== Nitrogen-limited (C/N 30) versus carbon-limited yeast chemostat proteome [1-264 of 1057] ==

Saccharomyces cerevisiae was grown in chemostats at the same dilution rate with equal glucose. In the nitrogen-limited cultures ammonium was reduced to give a carbon-to-nitrogen ratio of 30, while the reference cultures were limited by glucose. Under nitrogen limitation glucose is in excess, so glucose-repressed genes are switched off and nitrogen catabolite repression is relieved.

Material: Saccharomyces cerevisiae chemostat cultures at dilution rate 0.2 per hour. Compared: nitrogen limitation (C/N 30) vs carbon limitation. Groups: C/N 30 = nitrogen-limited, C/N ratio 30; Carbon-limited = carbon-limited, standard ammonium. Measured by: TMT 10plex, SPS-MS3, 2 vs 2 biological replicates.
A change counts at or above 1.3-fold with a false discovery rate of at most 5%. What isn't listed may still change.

Of 3240 proteins tested, 538 were higher and 519 lower in “C/N 30” than in “Carbon-limited”.

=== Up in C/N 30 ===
DAL5: 93-fold, 2/2 agree, q=4e-06; ASP3-4: 88-fold, 2/2 agree, q=7e-06; TPO4: 46-fold, 2/2 agree, q=7e-06; DAL4: 40-fold, 2/2 agree, q=4e-06; DAL1: 37-fold, 2/2 agree, q=4e-06; MEP2: 19-fold, 2/2 agree, q=5e-06; GAP1: 18-fold, 2/2 agree, q=4e-06; DAL7: 18-fold, 2/2 agree, q=4e-06; YKL069W: 15-fold, 2/2 agree, q=0.0007; PTR2: 15-fold, 2/2 agree, q=4e-06; OPT2: 15-fold, 2/2 agree, q=4e-06; DIP5: 12-fold, 2/2 agree, q=7e-06; VBA1: 10-fold, 2/2 agree, q=4e-06; PDC5: 9.3-fold, 2/2 agree, q=7e-05; CPS1: 8.9-fold, 2/2 agree, q=4e-06; YLR460C: 8.8-fold, 2/2 agree, q=6e-06; YSP3: 8.3-fold, 2/2 agree, q=2e-05; DUR3: 7.6-fold, 2/2 agree, q=6e-06; PUT1: 6.9-fold, 2/2 agree, q=5e-06; DAL2: 6.7-fold, 2/2 agree, q=6e-05; DLD2: 6.6-fold, 2/2 agree, q=0.0003; DUR1,2: 6.4-fold, 2/2 agree, q=2e-05.
PUT4: 5.3-fold, 2/2 agree, q=7e-06; AMD2: 5-fold, 2/2 agree, q=5e-05; COQ9: 4.9-fold, 2/2 agree, q=0.0001; ECM33: 4.9-fold, 2/2 agree, q=0.002; MRH1: 4.9-fold, 2/2 agree, q=0.0007; RSF2: 4.8-fold, 2/2 agree, q=1e-05; PDR15: 4.7-fold, 2/2 agree, q=2e-05; YMR090W: 4.5-fold, 2/2 agree, q=0.0005; PET10: 4.5-fold, 2/2 agree, q=2e-05; PHO13: 4-fold, 2/2 agree, q=0.002; TPM2: 3.9-fold, 2/2 agree, q=0.01; YPT52: 3.7-fold, 2/2 agree, q=0.01; YHI9: 3.7-fold, 2/2 agree, q=0.0001; AVT4: 3.7-fold, 2/2 agree, q=3e-05; MNN1: 3.5-fold, 2/2 agree, q=1e-05; PST2: 3.4-fold, 2/2 agree, q=0.02; ARI1: 3.4-fold, 2/2 agree, q=0.002; SWP1: 3.4-fold, 2/2 agree, q=0.004; YMR226C: 3.3-fold, 2/2 agree, q=0.0002; PDC1: 3.2-fold, 2/2 agree, q=0.002; VSB1: 3.2-fold, 2/2 agree, q=1e-05; TOS7: 3.2-fold, 2/2 agree, q=0.0001.
YIR042C: 3.2-fold, 2/2 agree, q=6e-05; RPO26: 3.1-fold, 2/2 agree, q=0.009; PRO3: 3-fold, 2/2 agree, q=0.01; CMD1: 2.9-fold, 2/2 agree, q=0.04; PHD1: 2.9-fold, 2/2 agree, q=3e-05; YLR126C: 2.9-fold, 2/2 agree, q=0.001; COX5B: 2.9-fold, 2/2 agree, q=0.0003; TOS1: 2.9-fold, 2/2 agree, q=0.0002; RPL9B: 2.9-fold, 2/2 agree, q=0.006; COX2: 2.8-fold, 2/2 agree, q=0.001; PRE1: 2.8-fold, 2/2 agree, q=0.04; FMO1: 2.8-fold, 2/2 agree, q=0.0002; LCB3: 2.8-fold, 2/2 agree, q=0.005; SST2: 2.7-fold, 2/2 agree, q=0.003; LRG1: 2.7-fold, 2/2 agree, q=0.0001; VMA1: 2.7-fold, 2/2 agree, q=0.0007; GLO4: 2.7-fold, 2/2 agree, q=0.0008; AAH1: 2.7-fold, 2/2 agree, q=0.0002; CBP4: 2.7-fold, 2/2 agree, q=0.01; SSO2: 2.7-fold, 2/2 agree, q=0.02; VMA6: 2.6-fold, 2/2 agree, q=0.001; GDH1: 2.6-fold, 2/2 agree, q=0.008.
MRX3: 2.6-fold, 2/2 agree, q=0.003; RPS9A: 2.6-fold, 2/2 agree, q=0.01; YEH1: 2.6-fold, 2/2 agree, q=0.001; PSA1: 2.5-fold, 2/2 agree, q=0.007; FMP42: 2.5-fold, 2/2 agree, q=8e-05; GIM4: 2.5-fold, 2/2 agree, q=0.01; EMP24: 2.5-fold, 2/2 agree, q=0.02; EXG1: 2.5-fold, 2/2 agree, q=0.0008; BMH2: 2.5-fold, 2/2 agree, q=0.01; AIM45: 2.5-fold, 2/2 agree, q=0.03; ARE2: 2.4-fold, 2/2 agree, q=8e-05; SSO1: 2.4-fold, 2/2 agree, q=0.02; MHF2: 2.4-fold, 2/2 agree, q=0.009; EIS1: 2.4-fold, 2/2 agree, q=0.01; NGK1: 2.4-fold, 2/2 agree, q=0.002; CBS2: 2.4-fold, 2/2 agree, q=0.01; APC5: 2.4-fold, 2/2 agree, q=0.0008; PDC6: 2.4-fold, 2/2 agree, q=0.003; RNR2: 2.4-fold, 2/2 agree, q=7e-05; SSA2: 2.4-fold, 2/2 agree, q=0.03; GRX8: 2.3-fold, 2/2 agree, q=0.006; CDC19: 2.3-fold, 2/2 agree, q=0.009.
GNA1: 2.3-fold, 2/2 agree, q=0.003; PUT2: 2.3-fold, 2/2 agree, q=0.0005; HTB2: 2.3-fold, 2/2 agree, q=0.008; YBR287W: 2.3-fold, 2/2 agree, q=0.0002; ERG20: 2.3-fold, 2/2 agree, q=0.01; YPT1: 2.3-fold, 2/2 agree, q=0.03; OPI3: 2.3-fold, 2/2 agree, q=0.002; SVL3: 2.3-fold, 2/2 agree, q=0.01; DYN2: 2.3-fold, 2/2 agree, q=0.005; PAA1: 2.3-fold, 2/2 agree, q=0.03; COQ6: 2.3-fold, 2/2 agree, q=8e-05; UBC7: 2.2-fold, 2/2 agree, q=0.02; ATG32: 2.2-fold, 2/2 agree, q=0.002; PAN5: 2.2-fold, 2/2 agree, q=0.0007; KTI12: 2.2-fold, 2/2 agree, q=0.001; ARO8: 2.2-fold, 2/2 agree, q=0.0004; ARF1: 2.2-fold, 2/2 agree, q=0.01; VPH1: 2.2-fold, 2/2 agree, q=0.0007; YOR283W: 2.2-fold, 2/2 agree, q=0.01; GPP1: 2.2-fold, 2/2 agree, q=0.01; YCT1: 2.2-fold, 2/2 agree, q=0.0003; GTR2: 2.2-fold, 2/2 agree, q=0.004.
RPS30B: 2.2-fold, 2/2 agree, q=0.03; PGA3: 2.2-fold, 2/2 agree, q=0.03; MIC12: 2.2-fold, 2/2 agree, q=0.02; PIS1: 2.1-fold, 2/2 agree, q=0.003; WHI2: 2.1-fold, 2/2 agree, q=0.001; NBR9: 2.1-fold, 2/2 agree, q=0.01; YKT6: 2.1-fold, 2/2 agree, q=0.02; RPS7A: 2.1-fold, 2/2 agree, q=0.04; ECM38: 2.1-fold, 2/2 agree, q=0.0007; GLN1: 2.1-fold, 2/2 agree, q=0.0008; HXT4: 2.1-fold, 2/2 agree, q=0.02; CDC55: 2.1-fold, 2/2 agree, q=0.02; AVT1: 2.1-fold, 2/2 agree, q=0.009; PGC1: 2.1-fold, 2/2 agree, q=0.0004; SPC3: 2.1-fold, 2/2 agree, q=0.03; ERG8: 2.1-fold, 2/2 agree, q=0.01; RAD53: 2.1-fold, 2/2 agree, q=0.006; PCL7: 2.1-fold, 2/2 agree, q=0.0002; SPT23: 2.1-fold, 2/2 agree, q=0.004; GPH1: 2.1-fold, 2/2 agree, q=0.002; MED2: 2.1-fold, 2/2 agree, q=0.02; APE2: 2.1-fold, 2/2 agree, q=0.0005.

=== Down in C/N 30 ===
ADH2: 69-fold, 2/2 agree, q=4e-06; ACS1: 54-fold, 2/2 agree, q=4e-06; FDH1: 41-fold, 2/2 agree, q=4e-06; JEN1: 38-fold, 2/2 agree, q=5e-06; YKL187C: 22-fold, 2/2 agree, q=4e-06; SSA3: 22-fold, 2/2 agree, q=1e-05; SFC1: 20-fold, 2/2 agree, q=1e-05; FOX2: 20-fold, 2/2 agree, q=4e-06; CTA1: 14-fold, 2/2 agree, q=5e-06; ARO9: 14-fold, 2/2 agree, q=4e-06; CIT3: 13-fold, 2/2 agree, q=1e-05.
ZPS1: 12-fold, 2/2 agree, q=5e-05; TKL2: 12-fold, 2/2 agree, q=0.0002; NQM1: 12-fold, 2/2 agree, q=9e-06; ICL1: 12-fold, 2/2 agree, q=3e-05; YAT2: 11-fold, 2/2 agree, q=3e-05; ICL2: 10-fold, 2/2 agree, q=5e-06; HEF3: 10-fold, 2/2 agree, q=1e-05; FMP45: 9.9-fold, 2/2 agree, q=4e-05; YAT1: 9.6-fold, 2/2 agree, q=4e-05; SNZ1: 9.1-fold, 2/2 agree, q=3e-05; TY2B-LR1: 8.5-fold, 2/2 agree, q=4e-06.
BAP2: 8.3-fold, 2/2 agree, q=7e-06; POX1: 7.8-fold, 2/2 agree, q=6e-06; YRO2: 7.4-fold, 2/2 agree, q=0.0005; IDP2: 7-fold, 2/2 agree, q=2e-05; YGP1: 7-fold, 2/2 agree, q=4e-06; GND2: 6.1-fold, 2/2 agree, q=4e-06; ALD4: 5.9-fold, 2/2 agree, q=3e-05; CYB2: 5.8-fold, 2/2 agree, q=7e-06; HXT5: 5.7-fold, 2/2 agree, q=0.0002; CAT2: 5.3-fold, 2/2 agree, q=0.0001; FBP1: 5.3-fold, 2/2 agree, q=0.0003.
TDH1: 5.3-fold, 2/2 agree, q=1e-05; FAA2: 5.1-fold, 2/2 agree, q=2e-05; NDE2: 5.1-fold, 2/2 agree, q=0.0003; HSP26: 5.1-fold, 2/2 agree, q=0.0004; SPS19: 4.9-fold, 2/2 agree, q=1e-05; SUC2: 4.5-fold, 2/2 agree, q=2e-05; YNL194C: 4.3-fold, 2/2 agree, q=0.002; TNA1: 4.1-fold, 2/2 agree, q=5e-05; ADH5: 3.6-fold, 2/2 agree, q=2e-05; IDP3: 3.6-fold, 2/2 agree, q=0.0002; ERG1: 3.5-fold, 2/2 agree, q=0.0002.
PDH1: 3.5-fold, 2/2 agree, q=1e-05; ZTA1: 3.5-fold, 2/2 agree, q=1e-05; OM14: 3.2-fold, 2/2 agree, q=3e-05; BNA2: 3.1-fold, 2/2 agree, q=0.0002; LPX1: 3.1-fold, 2/2 agree, q=3e-05; PCS60: 3.1-fold, 2/2 agree, q=0.0003; ACH1: 3.1-fold, 2/2 agree, q=0.001; ECI1: 3-fold, 2/2 agree, q=0.0002; PRM4: 3-fold, 2/2 agree, q=2e-05; CTR3: 2.9-fold, 2/2 agree, q=0.0002; PXA2: 2.8-fold, 2/2 agree, q=0.0002.
LYP1: 2.7-fold, 2/2 agree, q=2e-05; BNA4: 2.7-fold, 2/2 agree, q=5e-05; RPL25: 2.6-fold, 2/2 agree, q=0.02; HXT2: 2.6-fold, 2/2 agree, q=0.0007; RNT1: 2.5-fold, 2/2 agree, q=0.001; GUT2: 2.5-fold, 2/2 agree, q=0.0009; DIC1: 2.5-fold, 2/2 agree, q=0.0007; ZRT1: 2.5-fold, 2/2 agree, q=0.003; YNL108C: 2.5-fold, 2/2 agree, q=0.02; GPI2: 2.5-fold, 2/2 agree, q=0.02; SAH1: 2.4-fold, 2/2 agree, q=0.0002.
CRG1: 2.4-fold, 2/2 agree, q=0.0008; GDH2: 2.4-fold, 2/2 agree, q=0.008; SSA4: 2.4-fold, 2/2 agree, q=0.003; AGX1: 2.4-fold, 2/2 agree, q=0.002; NSR1: 2.4-fold, 2/2 agree, q=0.002; SSE2: 2.3-fold, 2/2 agree, q=0.0004; HIP1: 2.3-fold, 2/2 agree, q=0.007; OM45: 2.2-fold, 2/2 agree, q=0.002; MDH2: 2.2-fold, 2/2 agree, q=0.009; RPL33B: 2.2-fold, 2/2 agree, q=0.004; MID2: 2.2-fold, 2/2 agree, q=0.002.
AMS1: 2.2-fold, 2/2 agree, q=0.001; INO1: 2.2-fold, 2/2 agree, q=0.0009; BOL1: 2.2-fold, 2/2 agree, q=0.002; PEX11: 2.2-fold, 2/2 agree, q=0.002; RPL33A: 2.1-fold, 2/2 agree, q=0.01; LAP3: 2.1-fold, 2/2 agree, q=0.005; SSU1: 2.1-fold, 2/2 agree, q=0.0001; MRPS12: 2.1-fold, 2/2 agree, q=0.005; SNZ3: 2.1-fold, 2/2 agree, q=0.008; MSY1: 2.1-fold, 2/2 agree, q=0.002; LEU4: 2.1-fold, 2/2 agree, q=0.0005.
RPL37A: 2.1-fold, 2/2 agree, q=0.008; CRC1: 2-fold, 2/2 agree, q=0.02; YMR310C: 2-fold, 2/2 agree, q=0.0002; GUT1: 2-fold, 2/2 agree, q=0.001; MSD1: 2-fold, 2/2 agree, q=0.002; ADH6: 2-fold, 2/2 agree, q=0.0007; MET17: 2-fold, 2/2 agree, q=0.007; YNR040W: 1.9-fold, 2/2 agree, q=0.0006; FYV7: 1.9-fold, 2/2 agree, q=0.002; UTP7: 1.9-fold, 2/2 agree, q=0.007; SMF1: 1.9-fold, 2/2 agree, q=0.007.
SCD6: 1.9-fold, 2/2 agree, q=0.007; GEP3: 1.9-fold, 2/2 agree, q=0.004; LOC1: 1.9-fold, 2/2 agree, q=0.005; HMT1: 1.9-fold, 2/2 agree, q=0.0005; ISA1: 1.9-fold, 2/2 agree, q=0.002; IBA57: 1.9-fold, 2/2 agree, q=0.002; ERG6: 1.9-fold, 2/2 agree, q=0.004; ATG2: 1.9-fold, 2/2 agree, q=0.01; FUI1: 1.9-fold, 2/2 agree, q=0.002; MDM38: 1.9-fold, 2/2 agree, q=0.001; CPR6: 1.9-fold, 2/2 agree, q=0.0006.
CCM1: 1.9-fold, 2/2 agree, q=0.004; REH1: 1.9-fold, 2/2 agree, q=0.001; YLR297W: 1.9-fold, 2/2 agree, q=0.004; HMX1: 1.9-fold, 2/2 agree, q=0.0006; TMT1: 1.9-fold, 2/2 agree, q=0.002; ECM19: 1.8-fold, 2/2 agree, q=0.002; PLB2: 1.8-fold, 2/2 agree, q=0.006; HEM13: 1.8-fold, 2/2 agree, q=0.008; YNK1: 1.8-fold, 2/2 agree, q=0.002; PET309: 1.8-fold, 2/2 agree, q=0.01; AIM39: 1.8-fold, 2/2 agree, q=0.006.
ADR1: 1.8-fold, 2/2 agree, q=0.0007; ARX1: 1.8-fold, 2/2 agree, q=0.002; MRP21: 1.8-fold, 2/2 agree, q=0.004; YAH1: 1.8-fold, 2/2 agree, q=0.001; LYS20: 1.8-fold, 2/2 agree, q=0.005; BIO2: 1.8-fold, 2/2 agree, q=0.0007; MDH3: 1.8-fold, 2/2 agree, q=0.007; POM33: 1.8-fold, 2/2 agree, q=0.002; MRPL6: 1.8-fold, 2/2 agree, q=0.001; CAR2: 1.8-fold, 2/2 agree, q=0.005; ERG4: 1.8-fold, 2/2 agree, q=0.001.

Nitrogen-scavenging proteins rise most: allantoin and urea catabolism (DAL1, DAL2, DAL4, DAL5, DAL7, DUR1,2, DUR3), proline use (PUT1, PUT4) and amino acid and peptide transporters (GAP1, MEP2, DIP5, PTR2, OPT2). The largest falls are glucose-repressed proteins of ethanol and acetate use, the glyoxylate cycle and peroxisomal beta-oxidation (ADH2, ACS1, JEN1, ICL1, FOX2, CTA1), which are derepressed when glucose is limiting. Fermentative pyruvate decarboxylase PDC5 is higher with excess glucose.